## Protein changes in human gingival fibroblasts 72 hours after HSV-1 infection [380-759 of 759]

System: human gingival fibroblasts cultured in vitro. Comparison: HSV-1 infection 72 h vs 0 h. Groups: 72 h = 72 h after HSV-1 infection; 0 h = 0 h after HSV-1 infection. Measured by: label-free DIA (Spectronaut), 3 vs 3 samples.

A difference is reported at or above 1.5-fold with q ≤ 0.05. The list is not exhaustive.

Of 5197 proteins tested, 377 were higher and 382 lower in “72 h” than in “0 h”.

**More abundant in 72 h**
Gene or accession,Protein id,Fold
ACADM,A0A0S2Z366,1.8x
CD47,A0A0A1TSG4,1.8x
NOCT,Q9UK39,1.7x
Q96DP0,Q96DP0,1.7x
ANO8,Q9HCE9,1.7x
PARP9,Q8IXQ6,1.7x
GRPEL1,Q9HAV7,1.7x
ANPEP,P15144,1.7x
MLKL,Q8NB16,1.7x
SLC11A2,A0A2R8YD71,1.7x
RNF149,Q8NC42,1.7x
SDE2,Q6IQ49,1.7x
NDUFS5,O43920,1.7x
PLA2G4A,P47712,1.7x
HYI,F6UJY1,1.7x
SECTM,A0A348GSH9,1.7x
AKR1B1,P15121,1.7x
PEX14,O75381,1.7x
TMEM205,K7ELQ9,1.7x
APOBEC3G,M4VSD8,1.7x
TUBA1C,F5H5D3,1.7x
EMC10,M0R2A0,1.7x
PPP1R11,O60927,1.7x
EBP,Q15125,1.7x
ENDOD1,O94919,1.7x
DHCR7,A0A804HI25,1.7x
EFNB1,P98172,1.7x
MMP1,P03956,1.7x
NDUFS4,O43181,1.7x
SQOR,Q9Y6N5,1.7x
SPNS1,H3BT44,1.7x
MFGE8,H0YKB5,1.7x
B2R8U9,B2R8U9,1.7x
COX4I1,P13073,1.7x
IFIT5,A0A7P0TBP9,1.7x
NDUFA5,H7BYD0,1.7x
ANXA3,P12429,1.7x
DLST,P36957,1.6x
A8K3S3,A8K3S3,1.6x
CISD2,Q8N5K1,1.6x
NCEH1,A0A0A0MTJ9,1.6x
B4DTS6,B4DTS6,1.6x
UQCRC2,P22695,1.6x
NDUFS3,O75489,1.6x
MDK,E9PLM6,1.6x
ORMDL3,Q8N138,1.6x
BAK1,A0A0S2Z319,1.6x
PTGS1,P23219,1.6x
B2R673,B2R673,1.6x
FLNC,Q14315,1.6x
SP100,P23497,1.6x
CASP7,P55210,1.6x
DPP4,A0A7I2V2R5,1.6x
A0A8Q3SIA8,A0A8Q3SIA8,1.6x
B3KY04,B3KY04,1.6x
A8K005,A8K005,1.6x
A8K787,A8K787,1.6x
KGD4,P82909,1.6x
ARPC1B,O15143,1.6x
TLR3,O15455,1.6x
ATP1A1,P05023,1.6x
B2RB90,B2RB90,1.6x
SLFN5,Q08AF3,1.6x
PDLIM4,P50479,1.6x
MRPL50,Q8N5N7,1.6x
B7Z6W8,B7Z6W8,1.6x
PTPN1,P18031,1.6x
PPP2R5B,Q15173,1.6x
TRIM38,O00635,1.6x
A8K750,A8K750,1.6x
PANX1,B6ETL5,1.6x
CMTR1,Q8N1G2,1.6x
RAB43,Q86YS6,1.6x
SRPX,P78539,1.6x
HEL-S-284,A0A0K0K1H7,1.6x
ATP1B3,P54709,1.6x
A0A140VJK2,A0A140VJK2,1.6x
HACL1,Q9UJ83,1.6x
SFXN1,Q9H9B4,1.6x
MPZL1,O95297,1.6x
SPCS1,A0A5F9YFS9,1.6x
ACAA1,P09110,1.6x
FKBP11,F8VU90,1.6x
KRT8,P05787,1.6x
TNIP1,A0A0A0MRZ4,1.6x
HM13,Q8TCT9,1.6x
DNAJC11,Q9NVH1,1.6x
A0A384NLA0,A0A384NLA0,1.6x
SQSTM1,Q13501,1.6x
TNFAIP8,D6RCM8,1.6x
NFKB2,Q00653,1.6x
Q96KB3,Q96KB3,1.6x
ETFA,A0A8I5KVL5,1.6x
RAB35,F5H157,1.6x
SGPP1,Q9BX95,1.6x
ATP8,A0A023QZ89,1.6x
HNRNPH2,P55795,1.6x
DNAJC1,A4VCI1,1.6x
DTX3L,Q8TDB6,1.6x
SUPV3L1,Q8IYB8,1.6x
SEL1L,Q9UBV2,1.6x
CIAO1,B2RDJ6,1.6x
CEMIP2,Q9UHN6,1.6x
FAHD1,Q6P587,1.6x
B2R6F5,B2R6F5,1.6x
ACOT8,O14734,1.6x
RASA2,Q15283,1.6x
Q59EC0,Q59EC0,1.6x
TOR1AIP1,Q5JTV8,1.6x
SLC25A1,D9HTE9,1.6x
SLC41A3,D6R9S7,1.6x
DNAJC5,Q9H3Z4,1.6x
CRNKL1,Q5JY65,1.6x
ERP44,A0A8I5KU76,1.6x
ATP5F1B,P06576,1.6x
A0A1U9X8E3,A0A1U9X8E3,1.6x
CHMP5,Q9NZZ3,1.6x
PSEN2,A0A218KGQ4,1.6x
VDAC2,A0A0A0MR02,1.6x
H2AX,P16104,1.6x
BST1,A6NC48,1.6x
A8K5R6,A8K5R6,1.6x
SLC44A2,A0A088QCU6,1.6x
B4DJ38,B4DJ38,1.6x
A8K813,A8K813,1.6x
NYREN18,A0A090N8Q5,1.6x
TBC1D10B,Q4KMP7,1.6x
B3KUR3,B3KUR3,1.5x
EHHADH,Q08426,1.5x
B2R888,B2R888,1.5x
EMILIN1,Q9Y6C2,1.5x
TUBGCP6,A7E2V7,1.5x
A8K4K9,A8K4K9,1.5x
NEK3,A0A087WY58,1.5x
MACROH2A2,Q9P0M6,1.5x
FAM107B,Q9H098,1.5x
HSPA5,P11021,1.5x
MECP2,A0A140VKC4,1.5x
LPCAT1,Q8NF37,1.5x
ATAD3A,Q9NVI7,1.5x
VDAC1,P21796,1.5x
MTMR12,Q9C0I1,1.5x
TPBG,Q13641,1.5x
DERL2,Q9GZP9,1.5x
COL4A2,P08572,1.5x
LSM3,P62310,1.5x
PC,P11498,1.5x
B3KM26,B3KM26,1.5x
NID2,Q14112,1.5x
B4DTY8,B4DTY8,1.5x
ABCB10,Q9NRK6,1.5x
ANXA4,P09525,1.5x
B7Z4V2,B7Z4V2,1.5x
IFI35,P80217,1.5x
SIRT5,Q9NXA8,1.5x
TMX1,Q9H3N1,1.5x
POGLUT1,Q8NBL1,1.5x
GNG2,P59768,1.5x
RHOG,P84095,1.5x
A8KA33,A8KA33,1.5x
RDH11,Q8TC12,1.5x
TOMM40,O96008,1.5x
BLMH,Q13867,1.5x
STARD13,H3BRG5,1.5x
IDH3B,A0A087WZN1,1.5x
DHRSX,A0A1S5UZ00,1.5x
PCK2,A0A0S2Z430,1.5x
Q53GR7,Q53GR7,1.5x
SP110,A0A8V8TLE9,1.5x
FMNL1,I6L9I9,1.5x
B2R7T5,B2R7T5,1.5x
NDUFB9,A0A7I2V620,1.5x
TRIM22,A0A348GSH8,1.5x
A8K0K1,A8K0K1,1.5x
PRDX4,Q13162,1.5x
GOLPH3,Q9H4A6,1.5x
CDK6,Q00534,1.5x
PHLDA2,Q53GA4,1.5x
MESD,Q14696,1.5x
KDSR,K7ERC8,1.5x
B7Z7Y3,B7Z7Y3,1.5x
D2HGDH,Q8N465,1.5x

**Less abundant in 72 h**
Id,Accession,Fold
PM20D2,Q8IYS1,1.7x
RBM28,Q9NW13,1.7x
B4E106,B4E106,1.7x
GATC,O43716,1.7x
RAB30,H0YDK7,1.7x
B4DK28,B4DK28,1.7x
B4DPN0,B4DPN0,1.7x
SH2D4A,Q9H788,1.7x
PCOLCE,Q15113,1.7x
XRCC6,P12956,1.7x
BICC1,Q9H694,1.7x
ELP3,B4DKA4,1.7x
B4DLS3,B4DLS3,1.7x
RPS28,P62857,1.7x
FADS1,O60427,1.7x
A8K972,A8K972,1.7x
C3,P01024,1.7x
DENND5A,A0A7P0T8L1,1.7x
A8K5D9,A8K5D9,1.7x
TSEN34,A0A590UJ73,1.7x
CDK1,A0A024QZP7,1.7x
GREM2,Q9H772,1.7x
H3-7,Q5TEC6,1.7x
PYGM,A0A0M4FEM1,1.7x
B2RDG1,B2RDG1,1.7x
SPC25,Q9HBM1,1.7x
DRAP1,C9JCC6,1.7x
ATP8B1,O43520,1.7x
MRPL43,B1AL05,1.7x
RPS4Y1,A4FU11,1.7x
MSRB3,F5H199,1.7x
A8K4T8,A8K4T8,1.7x
CASP6,D6RHU3,1.7x
NACA,A0A7I2V2K5,1.7x
C9orf21,B7ZKK1,1.7x
MTR,A0A7P0T9G7,1.7x
BORCS7,Q96B45,1.7x
RPA3,B5MC59,1.7x
G3BP1,Q13283,1.7x
COLEC12,Q5KU26,1.7x
GTF2H2C,B7ZW82,1.7x
TIMM8B,Q9Y5J9,1.7x
B4DFG7,B4DFG7,1.7x
ATP8B2,P98198,1.7x
B4E074,B4E074,1.7x
B4DIB1,B4DIB1,1.7x
CSPG4,Q6UVK1,1.7x
STX16-NPEPL1,H3BU86,1.7x
UBE2G1,I3L0Q0,1.7x
TRUB1,Q8WWH5,1.7x
CRBN,A0A1W2PPJ5,1.7x
RTF2,A0A0A0MQR2,1.7x
A0A455I2N7,A0A455I2N7,1.7x
ATRX,A4LAA3,1.7x
FDFT1,P37268,1.7x
GNL2,Q13823,1.6x
Q53FH6,Q53FH6,1.6x
UTP20,O75691,1.6x
A0A3G1HEF1,A0A3G1HEF1,1.6x
B3KWI4,B3KWI4,1.6x
FEN1,P39748,1.6x
INPP5A,Q14642,1.6x
NDUFAF5,B3KR61,1.6x
GPN1,Q9HCN4,1.6x
CTNNA2,P26232,1.6x
PODN,A0A669KB13,1.6x
CCNDBP1,H3BQA6,1.6x
NUDT19,A8MXV4,1.6x
AKAP11,Q9UKA4,1.6x
KLHL42,Q9P2K6,1.6x
LZTS2,Q9BRK4,1.6x
AMY1A,B7ZMD7,1.6x
RPS7,P62081,1.6x
pk,D4Q8H0,1.6x
CPN1,P15169,1.6x
THOC3,Q96J01,1.6x
VHL,A0A024R2F2,1.6x
GON7,Q9BXV9,1.6x
EDARADD,L0R849,1.6x
A8K454,A8K454,1.6x
B7Z297,B7Z297,1.6x
B7Z8Q2,B7Z8Q2,1.6x
TGFBR2,A3QNQ0,1.6x
B2R932,B2R932,1.6x
IMP4,B9A008,1.6x
B3KWZ4,B3KWZ4,1.6x
PSMG3,Q9BT73,1.6x
B4DLF8,B4DLF8,1.6x
ITGBL1,O95965,1.6x
ERCC5,A0A090HNM7,1.6x
LRRC42,Q9Y546,1.6x
A8K6K4,A8K6K4,1.6x
TGFBR3,A0A0A8KWK3,1.6x
HPF1,Q9NWY4,1.6x
PRKAB2,O43741,1.6x
B3KPR2,B3KPR2,1.6x
DDB2,Q92466,1.6x
NMRAL1,I3L1Y8,1.6x
AHNAK2,Q8IVF2,1.6x
NOC4L,Q9BVI4,1.6x
YIF1B,Q5BJH7,1.6x
POP1,Q96F88,1.6x
STMN1,P16949,1.6x
ARPP19,H3BMD8,1.6x
B4DMK6,B4DMK6,1.6x
Q9UMB6,Q9UMB6,1.6x
HMGB3,E7EQU1,1.6x
NIFK,Q9BYG3,1.6x
PRRX1,G3V2N3,1.6x
YPEL5,P62699,1.6x
B2RA50,B2RA50,1.6x
SLC67A1,A0A024RCG2,1.6x
AHNAK,Q09666,1.6x
A8K333,A8K333,1.6x
CAPRIN1,Q14444,1.6x
AHCYL1,O43865,1.6x
DCAF13,A0A087WT20,1.6x
SRP9,P49458,1.6x
ENSA,A6NMQ3,1.6x
AHR,P35869,1.6x
B4DFU0,B4DFU0,1.6x
ISY1,Q9ULR0,1.6x
RPS21,P63220,1.6x
DDX6,P26196,1.6x
OLFML3,Q9NRN5,1.6x
RACGAP1,A0A2X0U4T9,1.6x
GOLIM4,O00461,1.6x
SSNA1,O43805,1.6x
BMS1,Q14692,1.6x
RDH10,Q8IZV5,1.6x
DPYD,Q12882,1.6x
TCF25,Q9BQ70,1.6x
CPD,O75976,1.6x
MAGI3,Q5TCQ9,1.6x
B4DPG9,B4DPG9,1.6x
SLIRP,Q9GZT3,1.6x
BTF3L4,E9PL10,1.6x
EXOSC10,Q01780,1.6x
BUD31,C9JCD9,1.6x
SLBP,B3KSC5,1.6x
KCT2,Q8NC54,1.5x
CRIP2,P52943,1.5x
MKI67,P46013,1.5x
A8K575,A8K575,1.5x
SPATS2L,Q9NUQ6,1.5x
TMEM87A,A0A994J4W5,1.5x
RRP1B,Q14684,1.5x
RPS6KA4,A0A0A6YYC0,1.5x
B4DMY3,B4DMY3,1.5x
DTD1,Q496C9,1.5x
RRM2,A0A286YFD6,1.5x
IGF2R,P11717,1.5x
B3KS61,B3KS61,1.5x
TMEM214,B3LEU8,1.5x
TRIR,Q9BQ61,1.5x
AKR1C3,A0A0A0MSS8,1.5x
IDI1,Q13907,1.5x
BMPR1A,B5BUG9,1.5x
FLJ11021,B3KMH4,1.5x
FAM168A,Q92567,1.5x
JAM3,Q9BX67,1.5x
B4DV31,B4DV31,1.5x
JAK1,A0A0A0N0M2,1.5x
O43831,O43831,1.5x
RBMS2,F8W1T6,1.5x
PLEC,Q15149,1.5x
NDC80,O14777,1.5x
UBE2G2,P60604,1.5x
RPS13,P62277,1.5x
RBMS1,A0A0S2Z499,1.5x
SARNP,P82979,1.5x
AK6,A0A087WVD7,1.5x
NUP62,P37198,1.5x
SAMD4B,M0QZ22,1.5x
BPNT2,Q9NX62,1.5x
TDP43,A0A0A0N0L3,1.5x
SDF4,A0A5F9UP49,1.5x
RBM12B,B9ZVT1,1.5x
NAB2,Q15742,1.5x
TAB3,F6SS63,1.5x
FAM126A,A0A0S2Z6M9,1.5x
ANK2,A0A5F9ZGS5,1.5x
A8K9W7,A8K9W7,1.5x
PCDHGC3,Q9UN70,1.5x
TGOLN2,A0A5F9UY30,1.5x
DST,A0A7P0T890,1.5x
B4DS52,B4DS52,1.5x
PTPN13,Q12923,1.5x
DDX27,Q96GQ7,1.5x
TIMM8A,O60220,1.5x
SNCA,A0A669KB41,1.5x
CA12,O43570,1.5x
HNRNPA0,Q13151,1.5x
B4DN11,B4DN11,1.5x
LRPPRC,A0A804HIG4,1.5x
CMC2,Q9NRP2,1.5x
CNN3,Q15417,1.5x
LYRM7,Q5U5X0,1.5x